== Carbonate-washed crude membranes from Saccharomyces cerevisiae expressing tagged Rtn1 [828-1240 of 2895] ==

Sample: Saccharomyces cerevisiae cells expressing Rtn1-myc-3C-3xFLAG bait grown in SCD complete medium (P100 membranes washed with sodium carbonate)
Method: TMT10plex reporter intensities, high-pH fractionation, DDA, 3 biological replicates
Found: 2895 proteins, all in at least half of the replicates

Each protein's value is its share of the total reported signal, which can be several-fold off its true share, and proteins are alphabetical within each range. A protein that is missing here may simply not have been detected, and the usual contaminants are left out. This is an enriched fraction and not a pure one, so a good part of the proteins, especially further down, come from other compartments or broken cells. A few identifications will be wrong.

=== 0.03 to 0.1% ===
symbol	protein id	protein	usual location
ATG44	Q2V2P4	Mitofissin	mitochondrion and vacuole
BGL2	P15703	Glucan 1,3-beta-glucosidase	secreted and cell wall
BUD6	P41697	Bud site selection protein 6	
CCH1	P50077	Calcium-channel protein CCH1	cell membrane
CCR4	P31384	CCR4-Not complex 3'-5'-exoribonuclease subunit Ccr4	cytoplasm and nucleus
EMC10	Q12025	Endoplasmic reticulum membrane protein complex subunit 10	endoplasmic reticulum
ERP2	P39704	Protein ERP2	endoplasmic reticulum
FCF1	Q05498	rRNA-processing protein FCF1	nucleus and nucleolus
FMP10	P40098	Uncharacterized mitochondrial membrane protein FMP10	mitochondrion
GCD7	P32502	Translation initiation factor eIF2B subunit beta	cytoplasm and cytosol
INO80	P53115	Chromatin-remodeling ATPase INO80	nucleus
LAC1	P28496	Ceramide synthase LAC1	endoplasmic reticulum
LAM6	Q08001	Membrane-anchored lipid-binding protein LAM6	endoplasmic reticulum
LDH1	P38139	Lipid droplet hydrolase 1	lipid droplet
MCP2	Q06567	ABC1 family protein MCP2	mitochondrion
MOT1	P32333	TATA-binding protein-associated factor MOT1	mitochondrion and nucleus
MRP51	Q02950	Small ribosomal subunit protein bS1m	mitochondrion
MST28	P39552	Multicopy suppressor of SEC21 protein 28	endoplasmic reticulum and Golgi
NTH1	P32356	Cytosolic neutral trehalase	cytoplasm
NUP145	P49687	Nucleoporin NUP145	nucleus and nuclear pore complex
NYV1	Q12255	Vacuolar v-SNARE NYV1	vacuole
PBP4	Q07362	Protein PBP4	cytoplasm and nucleus
PEP12	P32854	Syntaxin PEP12	membrane
PGA2	P53903	Processing of GAS1 and ALP protein 2	endoplasmic reticulum and nucleus
POL5	P39985	rDNA transcriptional regulator POL5	nucleus and nucleolus
PTR2	P32901	Peptide transporter PTR2	membrane
RHO1	P06780	GTP-binding protein RHO1	cell membrane and endosome membrane
SCO2	P38072	Protein SCO2, mitochondrial	mitochondrion
VBA4	Q04602	Vacuolar basic amino acid transporter 4	vacuole
YMR209C	Q03648	Uncharacterized protein YMR209C	membrane

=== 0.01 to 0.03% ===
gene name	accession	description	usual location
ABP140	Q08641	tRNA(Thr) (cytosine(32)-N(3))-methyltransferase	cytoplasm and cytoskeleton
ACH1	P32316	Acetyl-CoA hydrolase	cytoplasm
ACK1	Q07622	Activator of C kinase protein 1	
AFG2	P32794	ATPase family gene 2 protein	cytoplasm
AGE2	P40529	ADP-ribosylation factor GTPase-activating protein effector protein 2	cytoplasm and Golgi
AIM6	Q07716	Altered inheritance of mitochondria protein 6	
AKR1	P39010	Palmitoyltransferase AKR1	early endosome membrane and Golgi
ALG6	Q12001	Dolichyl pyrophosphate Man9GlcNAc2 alpha-1,3-glucosyltransferase	endoplasmic reticulum
ALG8	P40351	Dolichyl pyrophosphate Glc1Man9GlcNAc2 alpha-1,3-glucosyltransferase	endoplasmic reticulum
ARE1	P25628	Sterol O-acyltransferase 1	endoplasmic reticulum
ARG7	Q04728	Arginine biosynthesis bifunctional protein ArgJ, mitochondrial	mitochondrion
ARO10	Q06408	Transaminated amino acid decarboxylase	cytoplasm
ARP3	P47117	Actin-related protein 3	cytoplasm and cytoskeleton
ASI1	P54074	ERAD-associated E3 ubiquitin-protein ligase ASI1	nucleus
ATG26	Q06321	Sterol 3-beta-glucosyltransferase	cytoplasm and membrane
ATP18	P81450	ATP synthase subunit J, mitochondrial	mitochondrion
ATP20	Q12233	ATP synthase subunit g, mitochondrial	mitochondrion
ATP3	P38077	ATP synthase subunit gamma, mitochondrial	mitochondrion
AVT5	P38176	Vacuolar amino acid transporter 5	vacuole
AVT6	P40074	Vacuolar amino acid transporter 6	vacuole
AXL1	P40851	Putative protease AXL1	bud neck
BAP3	P41815	Valine amino-acid permease	membrane
BEM1	P29366	Bud emergence protein 1	cytoplasm and cytoskeleton
BEM3	P32873	GTPase-activating protein BEM3	cytoplasm
BLM10	P43583	Proteasome activator BLM10	nucleus and cytoplasm
BNA4	P38169	Kynurenine 3-monooxygenase	mitochondrion
BOI2	P39969	BEM1-interacting protein 2	bud and bud neck
BRE5	P53741	UBP3-associated protein BRE5	
BRF1	P29056	Transcription factor IIIB 70 kDa subunit	nucleus
BRL1	P38770	Nucleus export protein BRL1	nucleus
BSC6	Q08280	Bypass of stop codon protein 6	Golgi
BUD22	Q04347	Bud site selection protein 22	nucleus
BUD27	P43573	Bud site selection protein 27	cytoplasm
BZZ1	P38822	Protein BZZ1	cytoplasm and cytoskeleton
CAB2	P40506	Phosphopantothenate--cysteine ligase CAB2	cytoplasm and nucleus
CAN1	P04817	Arginine permease CAN1	cell membrane and endosome membrane
CAT5	P41735	5-demethoxyubiquinone hydroxylase, mitochondrial	mitochondrion
CBP4	P37267	Assembly factor CBP4	mitochondrion
CBP6	P07253	Cytochrome B pre-mRNA-processing protein 6	mitochondrion
CCA1	P21269	CCA tRNA nucleotidyltransferase, mitochondrial	mitochondrion and cytoplasm
CDC10	P25342	Cell division control protein 10	membrane and bud neck
CDC14	Q00684	Tyrosine-protein phosphatase CDC14	nucleus and nucleolus
CDC24	P11433	Cell division control protein 24	
CDC25	P04821	Cell division control protein 25	membrane
CDC42	P19073	Cell division control protein 42	cell membrane
CDC53	Q12018	Cell division control protein 53	cytoplasm and nucleus
CEX1	Q12453	Cytoplasmic export protein 1	cytoplasm
CFT1	Q06632	Protein CFT1	nucleus
CIR2	Q08822	Probable electron transfer flavoprotein-ubiquinone oxidoreductase, mitochondrial	mitochondrion
CNE1	P27825	Calnexin homolog	endoplasmic reticulum
COG3	P40094	Conserved oligomeric Golgi complex subunit 3	Golgi
COQ1	P18900	Hexaprenyl pyrophosphate synthase, mitochondrial	mitochondrion
COQ6	P53318	Ubiquinone biosynthesis monooxygenase COQ6, mitochondrial	mitochondrion
COQ9	Q05779	Ubiquinone biosynthesis protein COQ9, mitochondrial	mitochondrion
COR1	P07256	Cytochrome b-c1 complex subunit 1, mitochondrial	mitochondrion
COX15	P40086	Heme A synthase COX15	mitochondrion
COX20	Q04935	Cytochrome c oxidase assembly protein COX20, mitochondrial	mitochondrion
COX6	P00427	Cytochrome c oxidase subunit 6, mitochondrial	mitochondrion
COX9	P07255	Cytochrome c oxidase subunit 9, mitochondrial	mitochondrion
CPR1	P14832	Peptidyl-prolyl cis-trans isomerase	cytoplasm and nucleus
CPR8	P53728	Peptidyl-prolyl cis-trans isomerase CYP8	
CSE1	P33307	Importin alpha re-exporter	cytoplasm and nucleus
CTP1	P38152	Tricarboxylate transport protein	mitochondrion
CYC8	P14922	General transcriptional corepressor CYC8	nucleus
DCK1	Q06409	DOCK-like protein 1	cytoplasm and mitochondrion
DDI1	P40087	DNA damage-inducible protein 1	cytoplasm and cell membrane
DFG5	Q05031	Mannan endo-1,6-alpha-mannosidase DFG5	cell membrane
DGA1	Q08650	Diacylglycerol O-acyltransferase 1	lipid droplet and endoplasmic reticulum
DIM1	P41819	Dimethyladenosine transferase	cytoplasm and nucleus
DOM34	P33309	Protein DOM34	cytoplasm
DSL1	P53847	Protein transport protein DSL1	endoplasmic reticulum
DUN1	P39009	DNA damage response protein kinase DUN1	nucleus
DYN1	P36022	Dynein heavy chain, cytoplasmic	cytoplasm and cytoskeleton
ECM16	Q04217	Probable ATP-dependent RNA helicase DHR1	nucleus and nucleolus
ECM21	P38167	Protein ECM21	cytoplasm
ECM3	Q99252	Protein ECM3	endoplasmic reticulum
EDC3	P39998	Enhancer of mRNA-decapping protein 3	cytoplasm and p-body
ELP3	Q02908	Elongator complex protein 3	cytoplasm and nucleus
EMC3	P36039	ER membrane protein complex subunit 3	endoplasmic reticulum
EMC4	P53073	ER membrane protein complex subunit 4	endoplasmic reticulum
EMP46	Q12396	Protein EMP46	Golgi and endoplasmic reticulum
ENP1	P38333	Essential nuclear protein 1	cytoplasm and nucleus
ERB1	Q04660	Ribosome biogenesis protein ERB1	nucleus and nucleolus
ERG2	P32352	C-8 sterol isomerase ERG2	endoplasmic reticulum
ERG25	P53045	C-4 methylsterol oxidase ERG25	endoplasmic reticulum
ERG28	P40030	Ergosterol biosynthetic protein 28	endoplasmic reticulum
ERP3	Q12403	Protein ERP3	endoplasmic reticulum
ERP4	Q12450	Protein ERP4	endoplasmic reticulum
ESF1	Q06344	Pre-rRNA-processing protein ESF1	nucleus and nucleolus
ETT1	Q08421	Enhancer of translation termination 1	nucleus
EXG2	P52911	Glucan 1,3-beta-glucosidase 2	cell membrane
EXO84	P38261	Exocyst complex component EXO84	cytoplasmic vesicle and secretory vesicle
FAB1	P34756	1-phosphatidylinositol 3-phosphate 5-kinase FAB1	vacuole and endosome membrane
FAR10	Q06001	Factor arrest protein 10	membrane
FAR3	P46671	Factor arrest protein 3	endoplasmic reticulum
FIS1	P40515	Mitochondrial fission 1 protein	mitochondrion
FLC1	Q08967	Flavin carrier protein 1	endoplasmic reticulum
FPK1	P53739	Flippase kinase 1	cytoplasm and cell membrane
FUN26	P31381	Nucleoside transporter FUN26	membrane
FUN30	P31380	ATP-dependent helicase FUN30	nucleus and chromosome
FUS3	P16892	Mitogen-activated protein kinase FUS3	nucleus and cytoplasm
FZO1	P38297	Mitofusin FZO1	mitochondrion
GAL11	P19659	Mediator of RNA polymerase II transcription subunit 15	nucleus
GAP1	P19145	General amino-acid permease GAP1	cell membrane and endoplasmic reticulum
GCD2	P12754	Translation initiation factor eIF2B subunit delta	cytoplasm and cytosol
GCD6	P32501	Translation initiation factor eIF2B subunit epsilon	cytoplasm and cytosol
GEA2	P39993	ARF guanine-nucleotide exchange factor 2	cytoplasm and cytosol
GET1	P53192	Golgi to ER traffic protein 1	endoplasmic reticulum and Golgi
GGA1	Q06336	ADP-ribosylation factor-binding protein GGA1	Golgi
GGA2	P38817	ADP-ribosylation factor-binding protein GGA2	Golgi
GLE2	P40066	mRNA export factor GLE2	nucleus and nuclear pore complex
GMC1	Q04399	Putative multicopper oxidase GMC1	
GNT1	Q12096	Glucose N-acetyltransferase 1	Golgi and vacuole
GPA2	P10823	Guanine nucleotide-binding protein alpha-2 subunit	cell membrane
GPI13	Q07830	GPI ethanolamine phosphate transferase 3	endoplasmic reticulum
GPI17	Q04080	GPI transamidase component GPI17	endoplasmic reticulum
GRX6	Q12438	Monothiol glutaredoxin-6	vacuole
GRX8	Q05926	Glutaredoxin-8	cytoplasm
GSC2	P40989	1,3-beta-glucan synthase component GSC2	membrane
GTS1	P40956	Protein GTS1	nucleus
HAL5	P38970	Serine/threonine-protein kinase HAL5	
HAS1	Q03532	ATP-dependent RNA helicase HAS1	nucleus and nucleolus
HGH1	P48362	Protein HGH1	
HOL1	P53389	Protein HOL1	membrane
HOM3	P10869	Aspartokinase	
HSP78	P33416	Heat shock protein 78, mitochondrial	mitochondrion
HTB2	P02294	Histone H2B.2	nucleus and chromosome
HYR1	P40581	Glutathione peroxidase-like peroxiredoxin HYR1	cytoplasm and mitochondrion
IKI3	Q06706	Elongator complex protein 1	cytoplasm and nucleus
IML2	P47031	Inclusion body clearance protein IML2	cytoplasm and nucleus
IMP4	P53941	U3 small nucleolar ribonucleoprotein protein IMP4	nucleus and nucleolus
IPI1	P38803	Pre-rRNA-processing protein IPI1	nucleus
IPI3	P53877	Pre-rRNA-processing protein IPI3	nucleus
IRE1	P32361	Serine/threonine-protein kinase/endoribonuclease IRE1	endoplasmic reticulum
ISC1	P40015	Inositol phosphosphingolipids phospholipase C	endoplasmic reticulum and mitochondrion
KGD1	P20967	2-oxoglutarate dehydrogenase, mitochondrial	mitochondrion
KIC1	P38692	Serine/threonine-protein kinase KIC1	
KIN1	P13185	Serine/threonine protein kinase KIN1	cytoplasm and cell membrane
KIN2	P13186	Serine/threonine-protein kinase KIN2	cytoplasm and cell membrane
KIN4	Q01919	Serine/threonine-protein kinase KIN4	
KRE5	P22023	Killer toxin-resistance protein 5	endoplasmic reticulum
KRI1	P42846	Protein KRI1	nucleus and nucleolus
LAA1	P39526	AP-1 accessory protein LAA1	Golgi and cytoplasmic vesicle
LIP1	Q03579	Ceramide synthase subunit LIP1	endoplasmic reticulum
LSM12	P38828	Protein LSM12	cytoplasm and nucleus
LTP1	P40347	Low molecular weight phosphotyrosine protein phosphatase	cytoplasm
MAK5	P38112	ATP-dependent RNA helicase MAK5	nucleus and nucleolus
MAP2	P38174	Methionine aminopeptidase 2	cytoplasm
MBA1	P38300	Inner membrane mitoribosome receptor MBA1, mitochondrial	mitochondrion
MCM5	P29496	Minichromosome maintenance protein 5	nucleus
MCY1	P53206	Putative mitochondrial cysteine synthase	mitochondrion
MDL2	P33311	ATP-dependent permease MDL2, mitochondrial	mitochondrion
MEH1	Q02205	Protein MEH1	vacuole
MEU1	Q07938	S-methyl-5'-thioadenosine phosphorylase	cytoplasm and nucleus
MGA2	P40578	Protein MGA2	membrane
MGM1	P32266	Dynamin-like GTPase MGM1, mitochondrial	mitochondrion
MHP1	P43638	MAP-homologous protein 1	cytoplasm and cytoskeleton
MIC19	P43594	MICOS complex subunit MIC19	mitochondrion
MIC27	P50945	MICOS complex subunit MIC27	mitochondrion
MMM1	P41800	Maintenance of mitochondrial morphology protein 1	endoplasmic reticulum
MNL2	Q12205	Putative endoplasmic reticulum mannosidase MNL2	endoplasmic reticulum
MOT2	P34909	General negative regulator of transcription subunit 4	cytoplasm and nucleus
MPS3	P47069	Spindle pole body assembly component MPS3	nucleus and cytoplasm
MRD1	Q06106	Multiple RNA-binding domain-containing protein 1	nucleus
MRL1	Q06815	Mannose 6-phosphate receptor-like protein 1	Golgi and endosome membrane
MRP20	P32387	Large ribosomal subunit protein uL23m	mitochondrion
MRP7	P12687	Large ribosomal subunit protein bL27m	mitochondrion
MRPL11	P36521	Large ribosomal subunit protein uL10m	mitochondrion
MRPL17	P36528	Large ribosomal subunit protein mL46	mitochondrion
MRPS5	P33759	Small ribosomal subunit protein uS5m	mitochondrion
MRS6	P32864	Rab proteins geranylgeranyltransferase component A	
MRT4	P33201	Ribosome assembly factor MRT4	nucleus and nucleolus
MSH6	Q03834	DNA mismatch repair protein MSH6	nucleus
NAM9	P27929	Small ribosomal subunit protein uS4m	mitochondrion
NAN1	Q02931	NET1-associated nuclear protein 1	nucleus and nucleolus
NBA1	Q08229	Protein NBA1	bud neck and cytoplasm
NCA2	Q12374	Nuclear control of ATPase protein 2	mitochondrion
NCR1	Q12200	NPC intracellular sterol transporter 1-related protein 1	vacuole
NDI1	P32340	Rotenone-insensitive NADH-ubiquinone oxidoreductase, mitochondrial	mitochondrion
NMA111	P53920	Pro-apoptotic serine protease NMA111	nucleus
NMD3	P38861	60S ribosomal export protein NMD3	cytoplasm and nucleus
NNR2	P36059	ATP-dependent (S)-NAD(P)H-hydrate dehydratase	cytoplasm
NOP6	Q07623	Nucleolar protein 6	nucleus and nucleolus
NOP8	Q08287	60S ribosome subunit biogenesis protein NOP8	nucleus and nucleolus
NOP9	P47077	Nucleolar protein 9	nucleus and nucleolus
NOT3	P06102	General negative regulator of transcription subunit 3	cytoplasm and nucleus
NPR1	P22211	Nitrogen permease reactivator protein	cytoplasm
NST1	P53935	Stress response protein NST1	cytoplasm
NUP116	Q02630	Nucleoporin NUP116/NSP116	nucleus and nuclear pore complex
NUP188	P52593	Nucleoporin NUP188	nucleus and nuclear pore complex
NUP82	P40368	Nucleoporin NUP82	nucleus and nuclear pore complex
NUT1	P53114	Mediator of RNA polymerase II transcription subunit 5	nucleus
NVJ1	P38881	Nucleus-vacuole junction protein 1	nucleus
OMA1	P36163	Mitochondrial metalloendopeptidase OMA1	mitochondrion
OSH3	P38713	Oxysterol-binding protein homolog 3	cytoplasm and endoplasmic reticulum
OSH6	Q02201	Oxysterol-binding protein homolog 6	cytoplasm and cell membrane
OSH7	P38755	Oxysterol-binding protein homolog 7	cytoplasm and cell membrane
OST3	P48439	Dolichyl-diphosphooligosaccharide--protein glycosyltransferase subunit 3	endoplasmic reticulum
OST5	Q92316	Dolichyl-diphosphooligosaccharide--protein glycosyltransferase subunit OST5	endoplasmic reticulum
PAM1	P37304	Protein PAM1	
PDR1	P12383	Transcription factor PDR1	nucleus
PER33	Q12144	Pore and endoplasmic reticulum protein of 33 kDa	endoplasmic reticulum and nucleus
PEX10	Q05568	Peroxisome biogenesis factor 10	peroxisome
PEX13	P80667	Peroxisomal membrane protein PEX13	peroxisome
PEX25	Q02969	Peroxisomal membrane protein PEX25	peroxisome
PEX29	Q03370	Peroxisomal membrane protein PEX29	peroxisome
PEX3	P28795	Peroxisomal biogenesis factor 3	peroxisome
PGA1	P53896	GPI mannosyltransferase 2 subunit PGA1	endoplasmic reticulum
PGM1	P33401	Phosphoglucomutase 1	cytoplasm
PKH3	Q03306	Serine/threonine-protein kinase PKH3	
PMT5	P52867	Dolichyl-phosphate-mannose--protein mannosyltransferase 5	endoplasmic reticulum
PMT6	P42934	Dolichyl-phosphate-mannose--protein mannosyltransferase 6	endoplasmic reticulum
PMT7	Q06644	Probable dolichyl-phosphate-mannose--protein mannosyltransferase 7	endoplasmic reticulum
PNO1	Q99216	Pre-rRNA-processing protein PNO1	cytoplasm and nucleus
PNS1	Q12412	Protein PNS1	cell membrane
POL1	P13382	DNA polymerase alpha catalytic subunit A	nucleus
PRB1	P09232	Cerevisin	vacuole
PSR1	Q07800	Phosphatase PSR1	cell membrane
PST2	Q12335	Protoplast secreted protein 2	secreted
PTA1	Q01329	Pre-tRNA-processing protein PTA1	nucleus
PTC7	P38797	Protein phosphatase 2C homolog 7, mitochondrial	mitochondrion
PUF4	P25339	Pumilio homology domain family member 4	
QCR7	P00128	Cytochrome b-c1 complex subunit 7, mitochondrial	mitochondrion
QCR8	P08525	Cytochrome b-c1 complex subunit 8, mitochondrial	mitochondrion
RAD50	P12753	DNA repair protein RAD50	nucleus and chromosome
RAT1	Q02792	5'-3' exoribonuclease 2	nucleus
RAV1	P47104	Regulator of V-ATPase in vacuolar membrane protein 1	endomembrane system
RBD2	Q12270	Rhomboid-type serine protease 2	Golgi
RCF1	Q03713	Respiratory supercomplex factor 1, mitochondrial	mitochondrion
RCY1	P39531	Recyclin-1	cytoplasm and bud neck
RDI1	Q12434	Rho GDP-dissociation inhibitor	cytoplasm
REI1	P38344	Cytoplasmic 60S subunit biogenesis factor REI1	cytoplasm
RET2	P43621	Coatomer subunit delta	cytoplasm and Golgi
RFS1	P38234	Protein RFS1	cytoplasm and membrane raft
RGD1	P38339	RHO GTPase-activating protein RGD1	cytoplasm
RGD2	P43556	Rho-GTPase-activating protein RGD2	
RIA1	P53893	Ribosome assembly protein 1	cytoplasm
RIO1	Q12196	Serine/threonine-protein kinase RIO1	cytoplasm
RIO2	P40160	Serine/threonine-protein kinase RIO2	cytoplasm and nucleus
RIP1	P08067	Cytochrome b-c1 complex subunit Rieske, mitochondrial	mitochondrion
RIX1	P38883	Pre-rRNA-processing protein RIX1	nucleus
RIX7	Q07844	Ribosome biogenesis ATPase RIX7	nucleus and nucleolus
RML2	P32611	Large ribosomal subunit protein uL2m	mitochondrion
ROK1	P45818	ATP-dependent RNA helicase ROK1	nucleus and nucleolus
ROM2	P51862	RHO1 GDP-GTP exchange protein 2	
RPA49	Q01080	DNA-directed RNA polymerase I subunit RPA49	nucleus and nucleolus
RPL26A	P05743	Large ribosomal subunit protein uL24A	cytoplasm
RPL36A	P05745	Large ribosomal subunit protein eL36A	cytoplasm
RPS29A	P41057	Small ribosomal subunit protein uS14A	cytoplasm
RRB1	Q04225	Ribosome assembly protein RRB1	nucleus
RRM3	P38766	ATP-dependent DNA helicase RRM3	nucleus and chromosome
RRP6	Q12149	Exosome complex exonuclease RRP6	nucleus and nucleolus
RRP8	P38961	25S rRNA (adenine(645)-N(1))-methyltransferase	nucleus and nucleolus
RSC30	P38781	Chromatin structure-remodeling complex protein RSC30	nucleus
RSC9	Q03124	Chromatin structure-remodeling complex subunit RSC9	nucleus
RSM28	Q03430	Small ribosomal subunit protein mS46	mitochondrion
RTN2	Q12443	Reticulon-like protein 2	endoplasmic reticulum
RVB1	Q03940	RuvB-like protein 1	nucleus
RVS167	P39743	Reduced viability upon starvation protein 167	cytoplasm and cytoskeleton
SAM50	P53969	Sorting assembly machinery 50 kDa subunit	mitochondrion
SAP190	P36123	SIT4-associating protein SAP190	cytoplasm
SAR1	P20606	Small COPII coat GTPase SAR1	cytoplasmic vesicle and copii-coated vesicle membrane
SCH9	P11792	Serine/threonine-protein kinase SCH9	
SCJ1	P25303	DnaJ-related protein SCJ1	endoplasmic reticulum
SCW10	Q04951	Probable family 17 glucosidase SCW10	secreted and cell wall
SCW4	P53334	Probable family 17 glucosidase SCW4	secreted and cell wall
SCY1	P53009	Protein kinase-like protein SCY1	
SEA4	P38164	SEH-associated protein 4	cytoplasm and vacuole
SEC10	Q06245	Exocyst complex component SEC10	
SEC13	Q04491	Protein transport protein SEC13	cytoplasmic vesicle and copii-coated vesicle membrane
SEC39	Q12745	Protein transport protein SEC39	endoplasmic reticulum
SEN54	Q02825	tRNA-splicing endonuclease subunit SEN54	nucleus and endomembrane system
SFB2	P53953	SED5-binding protein 2	cytoplasm and Golgi
SHS1	Q07657	Seventh homolog of septin 1	membrane and bud neck
SHY1	P53266	Cytochrome oxidase assembly protein SHY1	mitochondrion
SKY1	Q03656	Serine/threonine-protein kinase SKY1	
SLA1	P32790	Actin cytoskeleton-regulatory complex protein SLA1	nucleus and cell membrane
SLN1	P39928	Osmosensing histidine protein kinase SLN1	cell membrane
SLY1	P22213	Protein SLY1	cytoplasm and membrane
SMF1	P38925	Manganese transporter SMF1	cell membrane
SMY2	P32909	Protein SMY2	cytoplasm
SNA3	P14359	Protein SNA3	membrane and late endosome membrane
SNF1	P06782	Carbon catabolite-derepressing protein kinase	cytoplasm and nucleus
SNF2	P22082	Transcription regulatory protein SNF2	nucleus
SNL1	P40548	HSP70 co-chaperone SNL1	endoplasmic reticulum and nucleus
SPB4	P25808	ATP-dependent rRNA helicase SPB4	nucleus and nucleolus
SPC110	P32380	Spindle pole body component 110	nucleus and cytoplasm
SPC3	Q12133	Signal peptidase complex subunit 3	endoplasmic reticulum
SPN1	Q06505	Transcription factor SPN1	nucleus
SPO14	P36126	Phospholipase D1	
SPT7	P35177	SAGA complex subunit SPT7	nucleus
SQS1	P53866	Protein SQS1	cytoplasm and nucleus
SSD1	P24276	Protein SSD1	
SSK2	P53599	MAP kinase kinase kinase SSK2	
STE18	P18852	Guanine nucleotide-binding protein subunit gamma	membrane
STE2	D6VTK4	Pheromone alpha factor receptor	cell membrane
STE20	Q03497	Serine/threonine-protein kinase STE20	cytoplasm and nucleus
STU1	P38198	Protein STU1	nucleus and cytoplasm
SUA7	P29055	Transcription initiation factor IIB	nucleus
SVL3	Q03088	Styryl dye vacuolar localization protein 3	cytoplasm and bud
SVP26	P38869	Protein SVP26	Golgi
SWI3	P32591	SWI/SNF complex subunit SWI3	nucleus
SYN8	P31377	Syntaxin-8	endosome membrane
TAF1	P46677	Transcription initiation factor TFIID subunit 1	nucleus
TAF2	P23255	Transcription initiation factor TFIID subunit 2	nucleus
TAF6	P53040	SAGA complex/transcription factor TFIID complex subunit TAF6	nucleus and cytoplasm
TAN1	P53072	tRNA acetyltransferase TAN1	cytoplasm and nucleus
TGL1	P34163	Sterol esterase TGL1	lipid droplet and membrane
TIF35	Q04067	Eukaryotic translation initiation factor 3 subunit G	cytoplasm
TIM21	P53220	Mitochondrial import inner membrane translocase subunit TIM21	mitochondrion
TMA108	P40462	Protein TMA108	cytoplasm
TMN2	Q04562	Transmembrane 9 superfamily member 2	vacuole
TMN3	P40071	Transmembrane 9 superfamily member 3	Golgi
TNA1	P53322	High-affinity nicotinic acid transporter	membrane
TOH1	P46992	Probable circularly permuted 1,3-beta-glucanase YJL171C	cell membrane
TOM1	Q03280	E3 ubiquitin-protein ligase TOM1	nucleus and nucleolus
TOM20	P35180	Mitochondrial import receptor subunit TOM20	mitochondrion
TOM5	P80967	Mitochondrial import receptor subunit TOM5	mitochondrion
TOR2	P32600	Serine/threonine-protein kinase TOR2	cell membrane and vacuole
TOS1	P38288	Probable circularly permuted 1,3-beta-glucanase TOS1	secreted and cell wall
TPN1	P53099	Vitamin B6 transporter TPN1	membrane
TPO4	Q12256	Polyamine transporter 4	cell membrane
TPO5	P36029	Polyamine transporter TPO5	Golgi
TRE1	Q08919	Uncharacterized protein TRE1	cell membrane
TRE2	Q08693	Putative zinc metalloprotease TRE2	membrane
TRS120	Q04183	Trafficking protein particle complex II-specific subunit 120	Golgi
TRS130	Q03660	Trafficking protein particle complex II-specific subunit 130	Golgi
TRX1	P22217	Thioredoxin-1	nucleus and cytoplasm
TRX2	P22803	Thioredoxin-2	cytoplasm and Golgi
TRX3	P25372	Thioredoxin-3, mitochondrial	mitochondrion
TSC11	P40061	Target of rapamycin complex 2 subunit TSC11	cell membrane and vacuole
TSC13	Q99190	Very-long-chain enoyl-CoA reductase	endoplasmic reticulum
TSL1	P38427	Trehalose synthase complex regulatory subunit TSL1	cytoplasm
TUF1	P02992	Elongation factor Tu, mitochondrial	mitochondrion
TVP23	P38962	Golgi apparatus membrane protein TVP23	Golgi
UBA4	P38820	Adenylyltransferase and sulfurtransferase UBA4	cytoplasm and cytosol
UBC1	P21734	Ubiquitin-conjugating enzyme E2 1	
UBC4	P15731	Ubiquitin-conjugating enzyme E2 4	
UBP1	P25037	Ubiquitin carboxyl-terminal hydrolase 1	
UBP10	P53874	Ubiquitin carboxyl-terminal hydrolase 10	nucleus and chromosome
UBP2	Q01476	Ubiquitin carboxyl-terminal hydrolase 2	
UBX3	Q12229	UBX domain-containing protein 3	cytoplasm
ULP1	Q02724	Ubiquitin-like-specific protease 1	
ULS1	Q08562	ATP-dependent helicase ULS1	nucleus
URA4	P20051	Dihydroorotase	
UTP11	P34247	U3 small nucleolar RNA-associated protein 11	nucleus and nucleolus
UTP21	Q06078	U3 small nucleolar RNA-associated protein 21	nucleus and nucleolus
UTP6	Q02354	U3 small nucleolar RNA-associated protein 6	nucleus and nucleolus
VCX1	Q99385	Vacuolar calcium ion transporter	vacuole
VHT1	P53241	Vitamin H transporter	cell membrane
VMA16	P23968	V-type proton ATPase subunit c''	vacuole
VPH2	P32341	Vacuolar ATPase assembly integral membrane protein VPH2	endoplasmic reticulum
VPS16	Q03308	Vacuolar protein sorting-associated protein 16	cytoplasm and vacuole
VPS17	P32913	Vacuolar protein sorting-associated protein 17	endomembrane system
VPS35	P34110	Vacuolar protein sorting-associated protein 35	membrane
VPS62	P53285	Vacuolar protein sorting-associated protein 62	membrane
VPS8	P39702	Vacuolar protein sorting-associated protein 8	Golgi
VRG4	P40107	GDP-mannose transporter 1	Golgi and cytoplasmic vesicle membrane
VTC1	P40046	Vacuolar transporter chaperone complex subunit 1	vacuole and cytoplasm
YBL029C-A	Q3E756	UPF0768 protein YBL029C-A	cell membrane
YBR096W	P38256	Probable thioesterase YBR096W	
YCL012C	Q8J0M4	UPF0357 protein YCL012C	
YCR043C	P25361	Uncharacterized protein YCR043C	
YDR061W	Q12298	Uncharacterized ABC transporter ATP-binding protein YDR061W	mitochondrion
YFR006W	P43590	Uncharacterized peptidase YFR006W	membrane
YGL082W	P53155	Uncharacterized protein YGL082W	cytoplasm and nucleus
YGL108C	P53139	Uncharacterized protein YGL108C	cytoplasm and cytosol
YHR078W	P38799	Uncharacterized protein YHR078W	membrane
YIM1	P28625	Protein YIM1	lipid droplet and mitochondrion
YKL033W-A	Q86ZR7	Probable pseudouridine-5'-phosphatase YKL033W-A	
YKL100C	P34248	Probable intramembrane protease YKL100C	membrane and endoplasmic reticulum
YLR001C	Q07895	FAS1 domain-containing protein YLR001C	vacuole
YMC1	P32331	Mitochondrial glycine transporter YMC1	mitochondrion
YML020W	Q03722	Uncharacterized protein YML020W	
YNL108C	P53929	Uncharacterized protein YNL108C	
YPK3	P38070	Serine/threonine-protein kinase YPK3	cytoplasm
YPL150W	Q12152	Putative serine/threonine-protein kinase YPL150W	
YPQ1	Q12010	Vacuolar lysine transporter YPQ1	vacuole
YPT10	P38146	GTP-binding protein YPT10	cell membrane and vesicle
YTA7	P40340	ATPase histone chaperone YTA7	chromosome and centromere
YTM1	Q12024	Ribosome biogenesis protein YTM1	nucleus and nucleolus
YVC1	Q12324	Calcium channel YVC1	vacuole
ZRT2	Q12436	Zinc-regulated transporter 2	membrane